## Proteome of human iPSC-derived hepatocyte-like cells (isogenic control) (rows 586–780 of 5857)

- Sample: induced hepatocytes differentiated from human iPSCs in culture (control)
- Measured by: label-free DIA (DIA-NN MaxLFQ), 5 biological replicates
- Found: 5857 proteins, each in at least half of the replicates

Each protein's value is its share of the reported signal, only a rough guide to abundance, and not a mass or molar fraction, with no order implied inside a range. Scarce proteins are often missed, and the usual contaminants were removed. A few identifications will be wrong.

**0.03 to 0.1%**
- ACSF2
- ADD3
- AGPAT1
- AP2A1
- ARCN1
- ASPH
- ATP5MG
- CAP1
- CREG1
- DARS1
- DDX3X
- ECE1
- EIF4B
- EIF5A
- EMD
- ERLIN2
- FAM3C
- G3BP1
- GNAI2
- GSN
- HMOX1
- HSPA4
- ILVBL
- KRAS
- MAN2A1
- MAN2B1
- MAOB
- MGST1
- MPC1
- MPC2
- MRPS18B
- MRPS23
- MT-CO2
- NAP1L4
- NUP93
- PDHX
- PLEC
- PRDX6
- PRKDC
- PSMA3
- PSMC3
- RAB25
- RALA
- RPL19
- RPL23
- RPS28
- SEC31A
- SLC25A11
- SNRPB/SNRPN
- SRSF7
- SSR1
- ST13
- STX7
- TCP1
- TFAM
- TRA2B
- TUBB2B
- U2AF1

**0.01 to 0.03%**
- ABAT
- ABHD12
- ACOT9
- ACP2
- ACTN4
- AKAP12
- ANP32A
- ANXA5
- AP2B1
- ATAD1
- ATAD3A
- ATP6V1B2
- B4GALT5
- BCAM
- CAND1
- CAPZB
- CASK
- CCAR1
- CCT5
- CD46
- CD59
- CENPV
- CERS2
- CISD1
- CLINT1
- CMC2
- CNBP
- COL4A1
- COPB1
- COPE
- COPZ1
- COX5B
- COX6C
- CSRP2
- DHX9
- DYNC1H1
- EEF1B2
- EHHADH
- EIF3B
- EPPK1
- ESD
- FKBP4
- FLNC
- FLOT1
- FUBP3
- FXR1
- GLO1
- GOT2
- GPI
- GPX8
- H3C1/H3-3A/H3-4/…
- HIBADH
- HIBCH
- HINT1
- HMOX2
- HNRNPA0
- HNRNPAB
- HSD17B12
- IARS2
- IDH3G
- ITGA5
- ITGAV
- IVD
- KGD4
- LAMA1
- LGALS3
- LRP1
- LRPAP1
- LSM7
- LSR
- MAPK1
- MATR3
- MIX23
- MPST
- MRPS14
- MRPS22
- MYH10
- NDUFA13
- NDUFA5
- NDUFB9
- NDUFS2
- NES
- NOMO2
- NPEPPS
- NUDT21
- OPA1
- PACSIN2
- PALM2AKAP2
- PARD6B
- PCYOX1
- PFKP
- PGAM5
- PLOD1
- PMPCB
- PNPT1
- PPP1CA
- PPT1
- PREB
- PRPF19
- PSMA4
- PSMA7
- PSMC1
- PSMC2
- PSMC4
- PSMC6
- PSMD1
- PSMD2
- PTMS
- PTPRF
- PVR
- PXDN
- PYCR2
- RAB11FIP5
- RAB21
- RPL37
- RTN3
- S100A11
- SDHB
- SEC63
- SERPINB9
- SF1
- SNRPD2
- SRRM2
- SRSF1
- TIMM10
- TLN1
- TMEM205
- TOR1AIP1
- TUBB2A
- TXNRD1
- UBXN4
- VAMP8
- VIL1
- YWHAB
- YWHAH
- ZFPL1
- ZYX